CTHT_0051940 (Delta-aminolevulinic acid dehydratase), Chaetomium thermophilum

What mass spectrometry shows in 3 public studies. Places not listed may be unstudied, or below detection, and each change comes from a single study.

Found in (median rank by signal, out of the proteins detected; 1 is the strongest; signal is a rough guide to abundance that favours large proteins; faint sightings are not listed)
  cultured cells [no. 1800 of 5000 (1 study)]
  mycelium [no. 2200 of 3700 (1 study)]

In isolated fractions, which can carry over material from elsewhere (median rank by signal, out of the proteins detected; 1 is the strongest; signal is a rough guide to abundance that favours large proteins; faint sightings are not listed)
  cultured cells, high-molecular-weight SEC fractions [no. 730 of 3000 (1 study)]